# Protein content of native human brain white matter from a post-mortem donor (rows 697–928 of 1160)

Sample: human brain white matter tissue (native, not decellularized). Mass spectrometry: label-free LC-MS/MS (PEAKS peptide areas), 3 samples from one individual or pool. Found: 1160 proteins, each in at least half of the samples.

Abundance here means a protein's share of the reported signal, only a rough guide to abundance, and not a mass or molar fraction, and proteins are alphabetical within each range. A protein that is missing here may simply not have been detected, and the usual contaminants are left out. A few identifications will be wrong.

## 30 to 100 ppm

| symbol | protein id |
| --- | --- |
| ACTR3 | P61158 |
| AGFG1 | P52594 |
| AGK | Q53H12 |
| AHNAK | Q09666 |
| AK5 | Q9Y6K8 |
| ALCAM | Q13740 |
| ALDH7A1 | P49419 |
| ANXA7 | P20073 |
| APMAP | Q9HDC9 |
| APOA1 | P02647 |
| APOB | P04114 |
| APOE | P02649 |
| ARFGEF2 | Q9Y6D5 |
| ARFGEF3 | Q5TH69 |
| ARHGEF7 | Q14155 |
| ARPC1A | Q92747 |
| ARPC2 | O15144 |
| ARPC4 | P59998 |
| ATAD3A | Q9NVI7 |
| ATAD3C | Q5T2N8 |
| ATAT1 | Q5SQI0 |
| ATG3 | Q9NT62 |
| ATP1B2 | P14415 |
| BCAS1 | O75363 |
| BSG | P35613 |
| C1orf198 | Q9H425 |
| C4B | P0C0L5 |
| CAB39 | Q9Y376 |
| CACNA2D1 | P54289 |
| CADM3 | Q8N126 |
| CADPS | Q9ULU8 |
| CAPN1 | P07384 |
| CAPNS1 | P04632 |
| CAPS | Q13938 |
| CAPZA2 | P47755 |
| CAPZB | P47756 |
| CD81 | P60033 |
| CDK18 | Q07002 |
| CDK5 | Q00535 |
| CHCHD3 | Q9NX63 |
| CKAP5 | Q14008 |
| CLASP1 | Q7Z460 |
| CLCC1 | Q96S66 |
| COMT | P21964 |
| CORO1A | P31146 |
| CPNE3 | O75131 |
| CRYL1 | Q9Y2S2 |
| CSNK1D | P48730 |
| CSNK1E | P49674 |
| DBNL | Q9UJU6 |
| DDAH2 | O95865 |
| DECR1 | Q16698 |
| DENND5B | Q6ZUT9 |
| DLG1 | Q12959 |
| DLGAP3 | O95886 |
| DMXL2 | Q8TDJ6 |
| DNAJA1 | P31689 |
| DNAJA2 | O60884 |
| DNAJB2 | P25686 |
| DOCK1 | Q14185 |
| DPYSL4 | O14531 |
| DPYSL5 | Q9BPU6 |
| DYNC1I1 | O14576 |
| ECHS1 | P30084 |
| EEF1B2 | P24534 |
| EIF1AX | P47813 |
| EIF1AY | O14602 |
| EIF2AK2 | P19525 |
| ELMO1 | Q92556 |
| ERLIN2 | O94905 |
| FABP3 | P05413 |
| FABP7 | O15540 |
| FARP1 | Q9Y4F1 |
| FARSB | Q9NSD9 |
| FGG | P02679 |
| FKBP2 | P26885 |
| FLNA | P21333 |
| FOLH1 | Q04609 |
| FOLH1B | Q9HBA9 |
| GATD3 | P0DPI2 |
| GET3 | O43681 |
| GRIA2 | P42262 |
| HEBP1 | Q9NRV9 |
| HNRNPH1 | P31943 |
| HNRNPH3 | P31942 |
| HP | P00738 |
| HRAS | P01112 |
| HSPA4 | P34932 |
| IDH3B | O43837 |
| IQSEC1 | Q6DN90 |
| KBTBD11 | O94819 |
| KIF2A | O00139 |
| LARS1 | Q9P2J5 |
| LRPPRC | P42704 |
| MAP2K4 | P45985 |
| MAP4K4 | O95819 |
| MAPK9 | P45984 |
| MAPRE1 | Q15691 |
| MARCKSL1 | P49006 |
| MINK1 | Q8N4C8 |
| MLF2 | Q15773 |
| MPP2 | Q14168 |
| MTHFD1 | P11586 |
| MYL9 | P24844 |
| MYO18A | Q92614 |
| MYO1E | Q12965 |
| MYO6 | Q9UM54 |
| NAP1L4 | Q99733 |
| NAPG | Q99747 |
| NCS1 | P62166 |
| NDRG4 | Q9ULP0 |
| NDUFA10 | O95299 |
| NDUFA2 | O43678 |
| NDUFA8 | P51970 |
| NDUFB11 | Q9NX14 |
| NDUFB5 | O43674 |
| NDUFS5 | O43920 |
| NEGR1 | Q7Z3B1 |
| NUDCD3 | Q8IVD9 |
| OLA1 | Q9NTK5 |
| OPTN | Q96CV9 |
| OTUD7B | Q6GQQ9 |
| OXSR1 | O95747 |
| PAK1 | Q13153 |
| PANK4 | Q9NVE7 |
| PARK7 | Q99497 |
| PBXIP1 | Q96AQ6 |
| PDCD6IP | Q8WUM4 |
| PDHX | O00330 |
| PGRMC1 | O00264 |
| PHYHIP | Q92561 |
| PLEKHB1 | Q9UF11 |
| PPP3R1 | P63098 |
| PRKACA | P17612 |
| PRKACB | P22694 |
| PRKAR1A | P10644 |
| PRKCE | Q02156 |
| PSMC2 | P35998 |
| PSMC5 | P62195 |
| PSMC6 | P62333 |
| PSMD11 | O00231 |
| PSMD13 | Q9UNM6 |
| PSMD6 | Q15008 |
| PTBP1 | P26599 |
| PTPA | Q15257 |
| PTPN23 | Q9H3S7 |
| PTPRA | P18433 |
| PURA | Q00577 |
| RAB22A | Q9UL26 |
| RANBP1 | P43487 |
| RAPGEF2 | Q9Y4G8 |
| RASAL1 | O95294 |
| RGS6 | P49758 |
| RPH3A | Q9Y2J0 |
| RPL11 | P62913 |
| RPL23 | P62829 |
| RPL6 | Q02878 |
| RPLP2 | P05387 |
| RPN1 | P04843 |
| RPN2 | P04844 |
| RPS15A | P62244 |
| RPS24 | P62847 |
| RPS7 | P62081 |
| RPS9 | P46781 |
| RRM2B | Q7LG56 |
| S100A1 | P23297 |
| SACS | Q9NZJ4 |
| SH3GLB2 | Q9NR46 |
| SLC12A2 | P55011 |
| SLC12A5 | Q9H2X9 |
| SLC25A24 | Q6NUK1 |
| SLC2A1 | P11166 |
| SLC4A4 | Q9Y6R1 |
| SOD1 | P00441 |
| SORT1 | Q99523 |
| SRCIN1 | Q9C0H9 |
| STAM | Q92783 |
| SUCLG1 | P53597 |
| SURF4 | O15260 |
| SYT7 | O43581 |
| TAGLN2 | P37802 |
| TARDBP | Q13148 |
| TF | P02787 |
| TINAGL1 | Q9GZM7 |
| TMED10 | P49755 |
| TNIK | Q9UKE5 |
| TOMM22 | Q9NS69 |
| TSC2 | P49815 |
| TSPAN8 | P19075 |
| TXNRD2 | Q9NNW7 |
| UBE2D2 | P62837 |
| UBE2D3 | P61077 |
| UGT8 | Q16880 |
| VARS1 | P26640 |
| VBP1 | P61758 |
| VPS26B | Q4G0F5 |
| VTA1 | Q9NP79 |
| WDR37 | Q9Y2I8 |
| WDR7 | Q9Y4E6 |
| XRCC5 | P13010 |

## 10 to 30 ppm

| symbol | accession |
| --- | --- |
| ACACA | Q13085 |
| ACAT1 | P24752 |
| AK4 | P27144 |
| APBA1 | Q02410 |
| ARHGAP39 | Q9C0H5 |
| C4BPA | P04003 |
| COL6A3 | P12111 |
| CUL1 | Q13616 |
| CYCS | P99999 |
| DENND5A | Q6IQ26 |
| DMTN | Q08495 |
| DOCK5 | Q9H7D0 |
| DYNC1LI1 | Q9Y6G9 |
| DYNLRB1 | Q9NP97 |
| EXOC6B | Q9Y2D4 |
| GALC | P54803 |
| HSD17B10 | Q99714 |
| HYOU1 | Q9Y4L1 |
| P0DOX5 | P0DOX5 |
| RAB23 | Q9ULC3 |
| RPL10A | P62906 |
| RPL9 | P32969 |
| RPS6KA2 | Q15349 |
| SAMM50 | Q9Y512 |
| SFPQ | P23246 |
| SLK | Q9H2G2 |
| SNCG | O76070 |
| TBC1D17 | Q9HA65 |
| TBCD | Q9BTW9 |
| UBA6 | A0AVT1 |
| UQCRQ | O14949 |
| VPS35L | Q7Z3J2 |